== Ribosomal protein RPL35A (TGGT1_249250) in Toxoplasma gondii ==

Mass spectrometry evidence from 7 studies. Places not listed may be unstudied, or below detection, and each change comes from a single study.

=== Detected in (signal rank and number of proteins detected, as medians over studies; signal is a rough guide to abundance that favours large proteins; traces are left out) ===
• cultured cells	no. 250 of 2600 (1 study)
• tachyzoites	no. 480 of 4400 (3 studies, 120 to 490)

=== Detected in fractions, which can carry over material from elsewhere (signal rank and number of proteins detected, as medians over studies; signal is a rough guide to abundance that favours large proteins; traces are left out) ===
• tachyzoites, cytoskeleton	no. 64 of 980 (1 study)
• tachyzoites, exosomes	no. 55 of 320 (1 study)

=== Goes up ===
• cultured human cells | Toxoplasma gondii infection vs uninfected | quantified only in infected (n=6)

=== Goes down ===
• Toxoplasma gondii GT1 tachyzoites purified from infected human foreskin fibroblast cultures | iron depletion (deferoxamine) vs control | 1.6× (n=3)